DG 14:1_16:1

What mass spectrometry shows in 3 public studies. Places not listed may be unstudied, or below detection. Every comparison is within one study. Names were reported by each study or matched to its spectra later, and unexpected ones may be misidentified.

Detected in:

- head (Drosophila melanogaster) [1 study]
- ear skin (Mus musculus) [1 study]
- liver (Mus musculus) [1 study]

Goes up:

- Fads2 knockout vs wild type, in ear skin of 8-10 week old male C57BL/6J mice: 1.6x (n=3)